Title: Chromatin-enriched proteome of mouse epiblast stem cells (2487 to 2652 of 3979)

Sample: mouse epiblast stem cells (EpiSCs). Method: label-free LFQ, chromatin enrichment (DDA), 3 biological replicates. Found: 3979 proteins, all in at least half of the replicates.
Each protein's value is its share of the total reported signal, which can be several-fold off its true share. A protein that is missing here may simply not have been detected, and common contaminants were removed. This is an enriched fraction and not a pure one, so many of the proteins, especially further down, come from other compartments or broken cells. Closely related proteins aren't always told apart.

Psma1 (Proteasome subunit alpha type-1) [Q9R1P4]: 24 ppm; Ubqln2 (Ubiquilin-2) [Q9QZM0]: 24 ppm; Cops7a (COP9 signalosome complex subunit 7a) [Q9CZ04]: 24 ppm; Gnpnat1 (Glucosamine 6-phosphate N-acetyltransferase) [Q9JK38]: 24 ppm; Rab2a (Ras-related protein Rab-2A) [P53994]: 24 ppm; Rsbn1l (Round spermatid basic protein 1-like) [D3Z0K6]: 24 ppm; Strn4 (Striatin-4) [P58404]: 24 ppm; Rad18 (E3 ubiquitin-protein ligase RAD18) [Q9QXK2]: 24 ppm; Ccdc50 (Coiled-coil domain-containing protein 50) [Q810U5]: 24 ppm; Add3 (Gamma-adducin) [Q9QYB5]: 24 ppm; Ogdhl (2-oxoglutarate dehydrogenase-like, mitochondrial) [E9Q7L0]: 24 ppm; Pbdc1 (Protein PBDC1) [Q9D0B6]: 24 ppm; Snx9 (Sorting nexin-9) [Q91VH2]: 24 ppm; Tssc4 (U5 small nuclear ribonucleoprotein TSSC4) [Q9JHE7]: 24 ppm; Bcat2 (Branched-chain-amino-acid aminotransferase, mitochondrial) [O35855]: 24 ppm; Fhl2 (Four and a half LIM domains protein 2) [O70433]: 24 ppm; Epb41l5 (Band 4.1-like protein 5) [Q8BGS1]: 24 ppm; Rab18 (Ras-related protein Rab-18) [P35293]: 24 ppm; Tacc3 (Transforming acidic coiled-coil-containing protein 3) [Q9JJ11]: 24 ppm; Engase (Cytosolic endo-beta-N-acetylglucosaminidase) [Q8BX80]: 24 ppm; Smarcal1 (SWI/SNF-related matrix-associated actin-dependent regulator of chromatin subfamily A-like protein 1) [Q8BJL0]: 24 ppm; Atm (Serine-protein kinase ATM) [Q62388]: 24 ppm; Alg2 (Alpha-1,3/1,6-mannosyltransferase ALG2) [Q9DBE8]: 24 ppm; Haus5 (HAUS augmin-like complex subunit 5) [Q9D786]: 24 ppm.
Rnf220 (E3 ubiquitin-protein ligase Rnf220) [Q6PDX6]: 24 ppm; Spice1 (Spindle and centriole-associated protein 1) [Q8C804]: 24 ppm; Trip10 (Cdc42-interacting protein 4) [Q8CJ53]: 23 ppm; Txnl4a (Thioredoxin-like protein 4A) [P83877]: 23 ppm; Klf5 (Krueppel-like factor 5) [Q9Z0Z7]: 23 ppm; Cops6 (COP9 signalosome complex subunit 6) [O88545]: 23 ppm; Wdr26 (WD repeat-containing protein 26) [Q8C6G8]: 23 ppm; Nsdhl (Sterol-4-alpha-carboxylate 3-dehydrogenase, decarboxylating) [Q9R1J0]: 23 ppm; Ticrr (Treslin) [Q8BQ33]: 23 ppm; Pcmt1 (Protein-L-isoaspartate(D-aspartate) O-methyltransferase) [P23506]: 23 ppm; Hmg20b (SWI/SNF-related matrix-associated actin-dependent regulator of chromatin subfamily E member 1-related) [Q9Z104]: 23 ppm; Hic2 (Hypermethylated in cancer 2 protein) [Q9JLZ6]: 23 ppm; Smyd5 (Protein-lysine N-trimethyltransferase SMYD5) [Q3TYX3]: 23 ppm; Pgrmc2 (Membrane-associated progesterone receptor component 2) [Q80UU9]: 23 ppm; Rlim (E3 ubiquitin-protein ligase RLIM) [Q9WTV7]: 23 ppm; Kansl1 (KAT8 regulatory NSL complex subunit 1) [Q80TG1]: 23 ppm; Ptpn14 (Tyrosine-protein phosphatase non-receptor type 14) [Q62130]: 23 ppm; Grhl2 (Grainyhead-like protein 2 homolog) [Q8K5C0]: 23 ppm; Brd9 (Bromodomain-containing protein 9) [Q3UQU0]: 23 ppm; Ogdh (2-oxoglutarate dehydrogenase complex component E1) [Q60597]: 23 ppm; Repin1 (DNA-binding protein REPIN1) [Q5U4E2]: 23 ppm; Abcf3 (ATP-binding cassette sub-family F member 3) [Q8K268]: 23 ppm; Znhit3 (Zinc finger HIT domain-containing protein 3) [Q9CQK1]: 23 ppm; Kdm6b (Lysine-specific demethylase 6B) [Q5NCY0]: 23 ppm.
Timm50 (Mitochondrial import inner membrane translocase subunit TIM50) [Q9D880]: 23 ppm; Znf48 (Zinc finger protein 48) [Q3US17]: 23 ppm; Arnt (Aryl hydrocarbon receptor nuclear translocator) [P53762]: 23 ppm; Gpx1 (Glutathione peroxidase 1) [P11352]: 23 ppm; Rpap3 (RNA polymerase II-associated protein 3) [Q9D706]: 23 ppm; Ints14 (Integrator complex subunit 14) [Q8R3P6]: 23 ppm; FAM120A (Constitutive coactivator of PPAR-gamma-like protein 1) [Q6A0A9]: 23 ppm; Larp4 (La-related protein 4) [Q8BWW4]: 23 ppm; Ptpn6 (Tyrosine-protein phosphatase non-receptor type 6) [P29351]: 23 ppm; Ppl (Periplakin) [G5E898]: 23 ppm; Brca2 (Breast cancer type 2 susceptibility protein homolog) [P97929]: 23 ppm; Utp23 (rRNA-processing protein UTP23 homolog) [Q9CX11]: 23 ppm; Rb1 (Retinoblastoma-associated protein) [P13405]: 23 ppm; Khdc4 (KH homology domain-containing protein 4) [Q3TCX3]: 23 ppm; Hectd1 (E3 ubiquitin-protein ligase HECTD1) [Q69ZR2]: 23 ppm; Mcrs1 (Microspherule protein 1) [Q99L90]: 23 ppm; Thada (tRNA (32-2'-O)-methyltransferase regulator THADA) [A8C756]: 22 ppm; Diaph2 (Protein diaphanous homolog 2) [O70566]: 22 ppm; Gzf1 (GDNF-inducible zinc finger protein 1) [Q4VBD9]: 22 ppm; Ganab (Neutral alpha-glucosidase AB) [Q8BHN3]: 22 ppm; Zfp808 (Zinc finger protein 808) [B8JJZ4]: 22 ppm; Slc2a3 (Solute carrier family 2, facilitated glucose transporter member 3) [P32037]: 22 ppm; Recql5 (ATP-dependent DNA helicase Q5) [Q8VID5]: 22 ppm; Idh2 (Isocitrate dehydrogenase [NADP], mitochondrial) [P54071]: 22 ppm.
Ciz1 (CDKN1A interacting zinc finger protein 1) [A2AN61]: 22 ppm; Psmd9 (26S proteasome non-ATPase regulatory subunit 9) [Q9CR00]: 22 ppm; Gpkow (G-patch domain and KOW motifs-containing protein) [Q56A08]: 22 ppm; Chd2 (Chromodomain-helicase-DNA-binding protein 2) [E9PZM4]: 22 ppm; Fabp3 (Fatty acid-binding protein, heart) [P11404]: 22 ppm; Rnaseh2c (Ribonuclease H2 subunit C) [Q9CQ18]: 22 ppm; Dpysl5 (Dihydropyrimidinase-related protein 5) [Q9EQF6]: 22 ppm; Dlat (Dihydrolipoyllysine-residue acetyltransferase component of pyruvate dehydrogenase complex, mitochondrial) [Q8BMF4]: 22 ppm; Wdr77 (Methylosome protein WDR77) [Q99J09]: 22 ppm; Naa35 (N-alpha-acetyltransferase 35, NatC auxiliary subunit) [Q6PHQ8]: 22 ppm; Gmfb (Glia maturation factor beta) [Q9CQI3]: 22 ppm; Ube2e2 (Ubiquitin-conjugating enzyme E2 E2) [Q91W82]: 22 ppm; Suclg1 (Succinate--CoA ligase [ADP/GDP-forming] subunit alpha, mitochondrial) [Q9WUM5]: 22 ppm; Erlin2 (Erlin-2) [Q8BFZ9]: 22 ppm; Patl1 (Protein PAT1 homolog 1) [Q3TC46]: 22 ppm; Eif2b5 (Translation initiation factor eIF2B subunit epsilon) [Q8CHW4]: 22 ppm; Ercc5 (DNA excision repair protein ERCC-5) [P35689]: 22 ppm; Fau (Ubiquitin-like FUBI-ribosomal protein eS30 fusion protein) [P62862]: 22 ppm; Aurka (Aurora kinase A) [P97477]: 22 ppm; Naa10 (N-terminal amino-acid N(alpha)-acetyltransferase NatA) [Q3V4D5]: 22 ppm; Colgalt1 (Procollagen galactosyltransferase 1) [Q8K297]: 22 ppm; Fbxo38 (F-box only protein 38) [Q8BMI0]: 22 ppm; Sdha (Succinate dehydrogenase [ubiquinone] flavoprotein subunit, mitochondrial) [Q8K2B3]: 22 ppm; Ubr1 (E3 ubiquitin-protein ligase UBR1) [O70481]: 22 ppm.
Gne (Bifunctional UDP-N-acetylglucosamine 2-epimerase/N-acetylmannosamine kinase) [Q91WG8]: 22 ppm; Snx27 (Sorting nexin-27) [Q3UHD6]: 22 ppm; Ythdf2 (YTH domain-containing family protein 2) [Q91YT7]: 22 ppm; Nktr (NK-tumor recognition protein) [P30415]: 22 ppm; Iqgap2 (Ras GTPase-activating-like protein IQGAP2) [Q3UQ44]: 22 ppm; Bcl9 (B-cell CLL/lymphoma 9 protein) [Q9D219]: 22 ppm; Capg (Macrophage-capping protein) [P24452]: 22 ppm; Atrip (ATR-interacting protein) [Q8BMG1]: 22 ppm; Cttnbp2nl (CTTNBP2 N-terminal-like protein) [Q99LJ0]: 22 ppm; Idi1 (Isopentenyl-diphosphate Delta-isomerase 1) [P58044]: 22 ppm; Cyrib (CYFIP-related Rac1 interactor B) [Q921M7]: 22 ppm; Amt (Aminomethyltransferase, mitochondrial) [Q8CFA2]: 22 ppm; Hook3 (Protein Hook homolog 3) [Q8BUK6]: 22 ppm; Psph (Phosphoserine phosphatase) [Q99LS3]: 22 ppm; Cdca7 (Cell division cycle-associated protein 7) [Q9D0M2]: 22 ppm; Ubfd1 (Ubiquitin domain-containing protein UBFD1) [Q78JW9]: 22 ppm; Tyms (Thymidylate synthase) [P07607]: 22 ppm; Acsl4 (Long-chain-fatty-acid--CoA ligase 4) [Q9QUJ7]: 22 ppm; Ppme1 (Protein phosphatase methylesterase 1) [Q8BVQ5]: 22 ppm; Dbi (Acyl-CoA-binding protein) [P31786]: 21 ppm; Tbl2 (Transducin beta-like protein 2) [Q9R099]: 21 ppm; Nomo1 (BOS complex subunit NOMO1) [Q6GQT9]: 21 ppm; Idh3b (Isocitrate dehydrogenase [NAD] subunit, mitochondrial) [Q91VA7]: 21 ppm; Pfdn1 (Prefoldin subunit 1) [Q9CWM4]: 21 ppm.
Gins4 (DNA replication complex GINS protein SLD5) [Q99LZ3]: 21 ppm; Hmgxb4 (High mobility group protein 2-like 1) [Q80Y32]: 21 ppm; Ppp4r4 (Serine/threonine-protein phosphatase 4 regulatory subunit 4) [Q8C0Y0]: 21 ppm; Sqstm1 (Sequestosome-1) [Q64337]: 21 ppm; Plcg1 (1-phosphatidylinositol 4,5-bisphosphate phosphodiesterase gamma-1) [Q62077]: 21 ppm; Med27 (Mediator of RNA polymerase II transcription subunit 27) [Q9DB40]: 21 ppm; Got1 (Aspartate aminotransferase, cytoplasmic) [P05201]: 21 ppm; Zfp512b (Zinc finger protein 512B) [B7ZCR6]: 21 ppm; Haus6 (HAUS augmin-like complex, subunit 6) [Q6NV99]: 21 ppm; Pitpnb (Phosphatidylinositol transfer protein beta isoform) [P53811]: 21 ppm; Myo9b (Unconventional myosin-IXb) [Q9QY06]: 21 ppm; Rbck1 (RanBP-type and C3HC4-type zinc finger-containing protein 1) [Q9WUB0]: 21 ppm; Hdgfl3 (Hepatoma-derived growth factor-related protein 3) [Q9JMG7]: 21 ppm; Actr8 (Actin-related protein 8) [Q8R2S9]: 21 ppm; Gtpbp1 (GTP-binding protein 1) [O08582]: 21 ppm; Znf668 (Zinc finger protein 668) [Q8K2R5]: 21 ppm; Ftl1 (Ferritin light chain 1) [P29391]: 21 ppm; Bcl7c (B-cell CLL/lymphoma 7 protein family member C) [O08664]: 21 ppm; Mgmt (Methylated-DNA--protein-cysteine methyltransferase) [P26187]: 21 ppm; Foxk2 (Forkhead box protein K2) [Q3UCQ1]: 21 ppm; Chmp3 (Charged multivesicular body protein 3) [Q9CQ10]: 21 ppm; Tax1bp1 (Tax1-binding protein 1 homolog) [Q3UKC1]: 21 ppm; Uhrf2 (E3 ubiquitin-protein ligase UHRF2) [Q7TMI3]: 21 ppm; Gclc (Glutamate--cysteine ligase catalytic subunit) [P97494]: 21 ppm.
Ss18 (Protein SSXT) [Q62280]: 21 ppm; Slk (STE20-like serine/threonine-protein kinase) [O54988]: 21 ppm; Pfdn6 (Prefoldin subunit 6) [Q03958]: 21 ppm; Zfp266 (Zinc finger protein 266) [E9Q2S7]: 21 ppm; Helz (Probable helicase with zinc finger domain) [Q6DFV5]: 21 ppm; Arfip1 (Arfaptin-1) [G5E8V9]: 21 ppm; Dab2ip (Disabled homolog 2-interacting protein) [Q3UHC7]: 21 ppm; Kansl2 (KAT8 regulatory NSL complex subunit 2) [Q8BQR4]: 21 ppm; Thap11 (THAP domain-containing protein 11) [Q9JJD0]: 21 ppm; Zgpat (Zinc finger CCCH-type with G patch domain-containing protein) [Q8VDM1]: 21 ppm; Myo6 (Unconventional myosin-VI) [Q64331]: 21 ppm; Rab5a (Ras-related protein Rab-5A) [Q9CQD1]: 21 ppm; Map3k20 (Mitogen-activated protein kinase kinase kinase 20) [Q9ESL4]: 21 ppm; Apaf1 (Apoptotic protease-activating factor 1) [O88879]: 21 ppm; Chrac1 (Chromatin accessibility complex protein 1) [Q9JKP8]: 21 ppm; Smad4 (Mothers against decapentaplegic homolog 4) [P97471]: 21 ppm; Mtr (Methionine synthase) [A6H5Y3]: 21 ppm; Pdcl3 (Phosducin-like protein 3) [Q8BVF2]: 21 ppm; Hdac3 (Histone deacetylase 3) [O88895]: 20 ppm; Srp54 (Signal recognition particle subunit SRP54) [P14576]: 20 ppm; Chd9 (Chromodomain-helicase-DNA-binding protein 9) [Q8BYH8]: 20 ppm; Prpf18 (Pre-mRNA-splicing factor 18) [Q8BM39]: 20 ppm.